# Streptomyces coelicolor SCO1705 (Alcohol dehydrogenase (Zinc-binding))

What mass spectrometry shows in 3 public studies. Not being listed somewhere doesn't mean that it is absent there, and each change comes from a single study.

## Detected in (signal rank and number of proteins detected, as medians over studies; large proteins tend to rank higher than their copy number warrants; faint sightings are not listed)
cultured cells; rank 480 of 1900 (2 studies, 460 to 500)

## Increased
strain 9H1A vs wild type, in Streptomyces coelicolor colonies grown on SFM agar: 1.9-fold (n=3)
atrA overexpression vs empty vector, both in scbA deletion strain, 27 h, in Streptomyces coelicolor A3(2) scbA deletion strains grown on solid 79NG medium: 3.1-fold (n=3)